# DCAF1 – DDB1 and CUL4 associated factor 1, Gallus gallus

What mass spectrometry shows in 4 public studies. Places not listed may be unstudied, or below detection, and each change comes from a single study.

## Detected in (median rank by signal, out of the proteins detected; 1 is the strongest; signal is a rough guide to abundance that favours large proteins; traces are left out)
- bursa of Fabricius (Gallus gallus with Reticuloendotheliosis virus)  no. 1700 of 5600 (1 study)
- chondrogenic micromass culture  no. 3100 of 5900 (1 study)
- midbrain  no. 3700 of 5800 (1 study)

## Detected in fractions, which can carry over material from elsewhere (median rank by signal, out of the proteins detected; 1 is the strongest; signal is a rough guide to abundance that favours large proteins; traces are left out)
- DT40 cells, chromatin  no. 890 of 4200 (1 study)